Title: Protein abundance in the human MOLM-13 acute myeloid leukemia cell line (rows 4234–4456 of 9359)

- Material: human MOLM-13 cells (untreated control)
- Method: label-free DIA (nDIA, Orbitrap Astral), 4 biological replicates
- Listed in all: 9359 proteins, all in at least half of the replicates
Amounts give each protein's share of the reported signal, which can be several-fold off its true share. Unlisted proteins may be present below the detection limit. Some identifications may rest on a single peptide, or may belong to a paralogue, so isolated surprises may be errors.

4234. CCNA2 – Cyclin-A2 [25 ppm]
4235. RALBP1 – RalA-binding protein 1 [25 ppm]
4236. DNAAF10 – Dynein axonemal assembly factor 10 [25 ppm]
4237. PHF3 – PHD finger protein 3 [25 ppm]
4238. WDR44 – WD repeat-containing protein 44 [25 ppm]
4239. GIT2 – ARF GTPase-activating protein GIT2 [25 ppm]
4240. UBE2H – Ubiquitin-conjugating enzyme E2 H [25 ppm]
4241. SH3GLB2 – Endophilin-B2 [25 ppm]
4242. TXNIP – Thioredoxin-interacting protein [25 ppm]
4243. EDEM3 – ER degradation-enhancing alpha-mannosidase-like protein 3 [25 ppm]
4244. CUSTOS – Protein CUSTOS [25 ppm]
4245. CKAP4 – Cytoskeleton-associated protein 4 [25 ppm]
4246. RANBP6 – Ran-binding protein 6 [25 ppm]
4247. NT5C – 5'(3')-deoxyribonucleotidase, cytosolic type [25 ppm]
4248. YIPF5 – Protein YIPF5 [25 ppm]
4249. LPCAT1 – Lysophosphatidylcholine acyltransferase 1 [25 ppm]
4250. CEP131 – Centrosomal protein of 131 kDa [25 ppm]
4251. ICMT – Protein-S-isoprenylcysteine O-methyltransferase [25 ppm]
4252. AGAP2 – Arf-GAP with GTPase, ANK repeat and PH domain-containing protein 2 [25 ppm]
4253. DPH2 – 2-(3-amino-3-carboxypropyl)histidine synthase subunit 2 [25 ppm]
4254. SLC25A32 – Solute carrier family 25 member 32 [25 ppm]
4255. TSPAN3 – Tetraspanin-3 [25 ppm]
4256. DTNBP1 – Dysbindin [25 ppm]
4257. VRK2 – Serine/threonine-protein kinase VRK2 [25 ppm]
4258. ERI3 – ERI1 exoribonuclease 3 [25 ppm]
4259. SLBP – Histone RNA hairpin-binding protein [25 ppm]
4260. REEP6 – Receptor expression-enhancing protein 6 [25 ppm]
4261. AKAP1 – A-kinase anchor protein 1, mitochondrial [25 ppm]
4262. NFATC2IP – NFATC2-interacting protein [25 ppm]
4263. WWP1 – NEDD4-like E3 ubiquitin-protein ligase WWP1 [25 ppm]
4264. GOLM2 – Protein GOLM2 [25 ppm]
4265. RASSF2 – Ras association domain-containing protein 2 [25 ppm]
4266. TDP2 – Tyrosyl-DNA phosphodiesterase 2 [25 ppm]
4267. POU2F1 – POU domain, class 2, transcription factor 1 [25 ppm]
4268. EXOC3L4 – Exocyst complex component 3-like protein 4 [25 ppm]
4269. MTO1 – 5-taurinomethyluridine-[tRNA] synthase subunit MTO1, mitochondrial [25 ppm]
4270. RFK – Riboflavin kinase [25 ppm]
4271. MOB2 – MOB kinase activator 2 [25 ppm]
4272. CEPT1 – Choline/ethanolaminephosphotransferase 1 [25 ppm]
4273. NEPRO – Nucleolus and neural progenitor protein [25 ppm]
4274. CHMP6 – Charged multivesicular body protein 6 [25 ppm]
4275. C16orf54 – Transmembrane protein C16orf54 [25 ppm]
4276. S100A8 – Protein S100-A8 [25 ppm]
4277. ALDH1L1 – Cytosolic 10-formyltetrahydrofolate dehydrogenase [25 ppm]
4278. PARD6G – Partitioning defective 6 homolog gamma [25 ppm]
4279. TBC1D2B – TBC1 domain family member 2B [25 ppm]
4280. MTMR9 – Myotubularin-related protein 9 [25 ppm]
4281. FBP1 – Fructose-1,6-bisphosphatase 1 [25 ppm]
4282. PIK3AP1 – Phosphoinositide 3-kinase adapter protein 1 [25 ppm]
4283. AVEN – Cell death regulator Aven [24 ppm]
4284. TRPM4 – Transient receptor potential cation channel subfamily M member 4 [24 ppm]
4285. DAP – Death-associated protein 1 [24 ppm]
4286. GOLGA3 – Golgin subfamily A member 3 [24 ppm]
4287. GTF2H2 – General transcription factor IIH subunit 2 [24 ppm]
4288. ARB2A – Cotranscriptional regulator ARB2A [24 ppm]
4289. PTGR3 – Prostaglandin reductase 3 [24 ppm]
4290. KDM3A – Lysine-specific demethylase 3A [24 ppm]
4291. GEMIN7 – Gem-associated protein 7 [24 ppm]
4292. BAZ2A – Bromodomain adjacent to zinc finger domain protein 2A [24 ppm]
4293. COA4 – Cytochrome c oxidase assembly factor 4 homolog, mitochondrial [24 ppm]
4294. TIMM10B – Mitochondrial import inner membrane translocase subunit Tim10 B [24 ppm]
4295. INTS4 – Integrator complex subunit 4 [24 ppm]
4296. BAIAP2 – BAR/IMD domain-containing adapter protein 2 [24 ppm]
4297. RPUSD2 – Pseudouridylate synthase RPUSD2 [24 ppm]
4298. RBMS1 – RNA-binding motif, single-stranded-interacting protein 1 [24 ppm]
4299. EIF1AD – Probable RNA-binding protein EIF1AD [24 ppm]
4300. RABAC1 – Prenylated Rab acceptor protein 1 [24 ppm]
4301. INTS2 – Integrator complex subunit 2 [24 ppm]
4302. ZNF568 – Zinc finger protein 568 [24 ppm]
4303. PTK2 – Focal adhesion kinase 1 [24 ppm]
4304. TIMELESS – Protein timeless homolog [24 ppm]
4305. MATK – Megakaryocyte-associated tyrosine-protein kinase [24 ppm]
4306. DLG1 – Disks large homolog 1 [24 ppm]
4307. POLG2 – DNA polymerase subunit gamma-2 [24 ppm]
4308. CTCF – Transcriptional repressor CTCF [24 ppm]
4309. HELZ – Probable helicase with zinc finger domain [24 ppm]
4310. ERBIN – Erbin [24 ppm]
4311. BNIP2 – BCL2/adenovirus E1B 19 kDa protein-interacting protein 2 [24 ppm]
4312. CLCC1 – Chloride channel CLIC-like protein 1 [24 ppm]
4313. RANBP10 – Ran-binding protein 10 [24 ppm]
4314. STX6 – Syntaxin-6 [24 ppm]
4315. ARID1B – AT-rich interactive domain-containing protein 1B [24 ppm]
4316. TRAF3IP3 – TRAF3-interacting JNK-activating modulator [24 ppm]
4317. DHRS4 – Dehydrogenase/reductase SDR family member 4 [24 ppm]
4318. TMEM177 – Transmembrane protein 177 [24 ppm]
4319. SRBD1 – S1 RNA-binding domain-containing protein 1 [24 ppm]
4320. IL17RA – Interleukin-17 receptor A [24 ppm]
4321. KMT2B – Histone-lysine N-methyltransferase 2B [24 ppm]
4322. ANO6 – Anoctamin-6 [24 ppm]
4323. POLR3B – DNA-directed RNA polymerase III subunit RPC2 [24 ppm]
4324. KAT7 – Histone acetyltransferase KAT7 [24 ppm]
4325. FLYWCH2 – FLYWCH family member 2 [24 ppm]
4326. SETDB1 – Histone-lysine N-methyltransferase SETDB1 [24 ppm]
4327. ATPAF1 – ATP synthase mitochondrial F1 complex assembly factor 1 [24 ppm]
4328. FGD3 – FYVE, RhoGEF and PH domain-containing protein 3 [24 ppm]
4329. ZC3H18 – Zinc finger CCCH domain-containing protein 18 [24 ppm]
4330. COG3 – Conserved oligomeric Golgi complex subunit 3 [24 ppm]
4331. BCL2L1 – Bcl-2-like protein 1 [24 ppm]
4332. CD180 – CD180 antigen [24 ppm]
4333. CCNB1 – G2/mitotic-specific cyclin-B1 [24 ppm]
4334. PNISR – Arginine/serine-rich protein PNISR [24 ppm]
4335. KIDINS220 – Kinase D-interacting substrate of 220 kDa [24 ppm]
4336. TRAPPC12 – Trafficking protein particle complex subunit 12 [24 ppm]
4337. PHKA2 – Phosphorylase b kinase regulatory subunit alpha, liver isoform [24 ppm]
4338. INTS14 – Integrator complex subunit 14 [24 ppm]
4339. MBD2 – Methyl-CpG-binding domain protein 2 [24 ppm]
4340. ACBD6 – Acyl-CoA-binding domain-containing protein 6 [24 ppm]
4341. SNX29 – Sorting nexin-29 [24 ppm]
4342. ZNF217 – Zinc finger protein 217 [24 ppm]
4343. MAP2K4 – Dual specificity mitogen-activated protein kinase kinase 4 [24 ppm]
4344. NSMCE1 – Non-structural maintenance of chromosomes element 1 homolog [24 ppm]
4345. TGFBRAP1 – Transforming growth factor-beta receptor-associated protein 1 [24 ppm]
4346. USP3 – Ubiquitin carboxyl-terminal hydrolase 3 [24 ppm]
4347. PHF14 – PHD finger protein 14 [24 ppm]
4348. FBXL6 – F-box/LRR-repeat protein 6 [24 ppm]
4349. RNF185 – E3 ubiquitin-protein ligase RNF185 [24 ppm]
4350. NSUN4 – 5-cytosine rRNA methyltransferase NSUN4 [24 ppm]
4351. RMC1 – Regulator of MON1-CCZ1 complex [24 ppm]
4352. SCO2 – Protein SCO2 homolog, mitochondrial [24 ppm]
4353. BRD2 – Bromodomain-containing protein 2 [24 ppm]
4354. SLC31A1 – High affinity copper uptake protein 1 [24 ppm]
4355. RREB1 – Ras-responsive element-binding protein 1 [24 ppm]
4356. TRABD – TraB domain-containing protein [24 ppm]
4357. IRF2BPL – Probable E3 ubiquitin-protein ligase IRF2BPL [24 ppm]
4358. RNF214 – RING finger protein 214 [24 ppm]
4359. RSF1 – Remodeling and spacing factor 1 [24 ppm]
4360. ARL6IP1 – ADP-ribosylation factor-like protein 6-interacting protein 1 [24 ppm]
4361. PCNT – Pericentrin [24 ppm]
4362. PRUNE1 – Exopolyphosphatase PRUNE1 [24 ppm]
4363. VPS53 – Vacuolar protein sorting-associated protein 53 homolog [24 ppm]
4364. KAT2B – Histone acetyltransferase KAT2B [24 ppm]
4365. GBP2 – Guanylate-binding protein 2 [24 ppm]
4366. COX17 – Cytochrome c oxidase copper chaperone [23 ppm]
4367. PARP14 – Protein mono-ADP-ribosyltransferase PARP14 [23 ppm]
4368. CARD19 – Caspase recruitment domain-containing protein 19 [23 ppm]
4369. COA7 – Cytochrome c oxidase assembly factor 7 [23 ppm]
4370. CD37 – Leukocyte antigen CD37 [23 ppm]
4371. PPP6R2 – Serine/threonine-protein phosphatase 6 regulatory subunit 2 [23 ppm]
4372. DENND4A – C-myc promoter-binding protein [23 ppm]
4373. FAHD2A – Oxaloacetate tautomerase FAHD2A, mitochondrial [23 ppm]
4374. KIF20B – Kinesin-like protein KIF20B [23 ppm]
4375. TMEM106B – Transmembrane protein 106B [23 ppm]
4376. NKIRAS2 – NF-kappa-B inhibitor-interacting Ras-like protein 2 [23 ppm]
4377. ACADSB – Short/branched chain specific acyl-CoA dehydrogenase, mitochondrial [23 ppm]
4378. PANK4 – 4'-phosphopantetheine phosphatase [23 ppm]
4379. PHF8 – Histone lysine demethylase PHF8 [23 ppm]
4380. GPR107 – Protein GPR107 [23 ppm]
4381. ALKBH5 – RNA demethylase ALKBH5 [23 ppm]
4382. LGALS8 – Galectin-8 [23 ppm]
4383. NFKBIB – NF-kappa-B inhibitor beta [23 ppm]
4384. USF1 – Upstream stimulatory factor 1 [23 ppm]
4385. MED25 – Mediator of RNA polymerase II transcription subunit 25 [23 ppm]
4386. YIF1B – Protein YIF1B [23 ppm]
4387. SLC52A2 – Solute carrier family 52, riboflavin transporter, member 2 [23 ppm]
4388. MRPS21 – Small ribosomal subunit protein bS21m [23 ppm]
4389. QRSL1 – Glutamyl-tRNA(Gln) amidotransferase subunit A, mitochondrial [23 ppm]
4390. TSEN15 – tRNA-splicing endonuclease subunit Sen15 [23 ppm]
4391. MOSPD2 – Motile sperm domain-containing protein 2 [23 ppm]
4392. SAMD9 – Sterile alpha motif domain-containing protein 9 [23 ppm]
4393. ABI2 – Abl interactor 2 [23 ppm]
4394. DDX55 – ATP-dependent RNA helicase DDX55 [23 ppm]
4395. ADA2 – Adenosine deaminase 2 [23 ppm]
4396. SLC30A5 – Proton-coupled zinc antiporter SLC30A5 [23 ppm]
4397. UXT – Protein UXT [23 ppm]
4398. ASF1B – Histone chaperone ASF1B [23 ppm]
4399. EMC6 – ER membrane protein complex subunit 6 [23 ppm]
4400. CHCHD4 – Mitochondrial intermembrane space import and assembly protein 40 [23 ppm]
4401. RIPK2 – Receptor-interacting serine/threonine-protein kinase 2 [23 ppm]
4402. DEGS1 – Sphingolipid delta(4)-desaturase DES1 [23 ppm]
4403. PCCA – Propionyl-CoA carboxylase alpha chain, mitochondrial [23 ppm]
4404. MTIF3 – Translation initiation factor IF-3, mitochondrial [23 ppm]
4405. SLC25A20 – Mitochondrial carnitine/acylcarnitine carrier protein [23 ppm]
4406. HSDL1 – Inactive hydroxysteroid dehydrogenase-like protein 1 [23 ppm]
4407. DCDC2 – Doublecortin domain-containing protein 2 [23 ppm]
4408. ATPAF2 – ATP synthase mitochondrial F1 complex assembly factor 2 [23 ppm]
4409. OVCA2 – Esterase OVCA2 [23 ppm]
4410. ATG5 – Autophagy protein 5 [23 ppm]
4411. RBM15B – Putative RNA-binding protein 15B [23 ppm]
4412. UBE2Q2 – Ubiquitin-conjugating enzyme E2 Q2 [23 ppm]
4413. PTPRJ – Receptor-type tyrosine-protein phosphatase eta [23 ppm]
4414. ZNF830 – Zinc finger protein 830 [23 ppm]
4415. AKAP17A – A-kinase anchor protein 17A [23 ppm]
4416. HAUS5 – HAUS augmin-like complex subunit 5 [23 ppm]
4417. NSMCE3 – Non-structural maintenance of chromosomes element 3 homolog [23 ppm]
4418. ORMDL1 – ORM1-like protein 1 [23 ppm]
4419. EFR3A – Protein EFR3 homolog A [23 ppm]
4420. BRD7 – Bromodomain-containing protein 7 [23 ppm]
4421. ZNF512 – Zinc finger protein 512 [23 ppm]
4422. ADGRE2 – Adhesion G protein-coupled receptor E2 [23 ppm]
4423. ACAD8 – Isobutyryl-CoA dehydrogenase, mitochondrial [23 ppm]
4424. HEXIM1 – Protein HEXIM1 [23 ppm]
4425. LPCAT4 – Lysophospholipid acyltransferase LPCAT4 [23 ppm]
4426. FMNL1 – Formin-like protein 1 [23 ppm]
4427. DGUOK – Deoxyguanosine kinase, mitochondrial [23 ppm]
4428. SYVN1 – E3 ubiquitin-protein ligase synoviolin [23 ppm]
4429. XPC – DNA repair protein complementing XP-C cells [23 ppm]
4430. CDC20 – Cell division cycle protein 20 homolog [23 ppm]
4431. TRAF6 – TNF receptor-associated factor 6 [23 ppm]
4432. CEP44 – Centrosomal protein of 44 kDa [23 ppm]
4433. NUF2 – Kinetochore protein Nuf2 [23 ppm]
4434. WDR81 – WD repeat-containing protein 81 [23 ppm]
4435. RPP14 – Ribonuclease P protein subunit p14 [23 ppm]
4436. GOLGA5 – Golgin subfamily A member 5 [23 ppm]
4437. DOCK11 – Dedicator of cytokinesis protein 11 [23 ppm]
4438. ANK2 – Ankyrin-2 [23 ppm]
4439. IRAK3 – Interleukin-1 receptor-associated kinase 3 [23 ppm]
4440. MRPL33 – Large ribosomal subunit protein bL33m [23 ppm]
4441. UBAP1 – Ubiquitin-associated protein 1 [23 ppm]
4442. SLC2A2 – Solute carrier family 2, facilitated glucose transporter member 2 [23 ppm]
4443. SLC12A9 – Solute carrier family 12 member 9 [23 ppm]
4444. POLR2F – DNA-directed RNA polymerases I, II, and III subunit RPABC2 [23 ppm]
4445. SUGP2 – SURP and G-patch domain-containing protein 2 [23 ppm]
4446. WDR89 – WD repeat-containing protein 89 [23 ppm]
4447. HAUS6 – HAUS augmin-like complex subunit 6 [23 ppm]
4448. CNOT11 – CCR4-NOT transcription complex subunit 11 [22 ppm]
4449. INCENP – Inner centromere protein [22 ppm]
4450. SPAG1 – Sperm-associated antigen 1 [22 ppm]
4451. PFKM – ATP-dependent 6-phosphofructokinase, muscle type [22 ppm]
4452. HAUS4 – HAUS augmin-like complex subunit 4 [22 ppm]
4453. METTL5 – rRNA N(6)-adenosine-methyltransferase METTL5 [22 ppm]
4454. TENT5B – Terminal nucleotidyltransferase 5B [22 ppm, seen in 3 of 4]
4455. NME7 – Nucleoside diphosphate kinase homolog 7 [22 ppm]
4456. TTC39C – Tetratricopeptide repeat protein 39C [22 ppm]